== Equus caballus C14H5orf63, Isoform of A0A9L0SQM4, Chromosome 14 C5orf63 homolog ==

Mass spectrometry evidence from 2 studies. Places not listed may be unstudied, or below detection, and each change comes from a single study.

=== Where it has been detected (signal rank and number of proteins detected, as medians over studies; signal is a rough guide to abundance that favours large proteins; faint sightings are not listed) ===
- left ventricle — rank 1400 of 2700 (1 study)
- right atrium — rank 1600 of 3000 (1 study)
- left atrium — rank 1700 of 2800 (2 studies)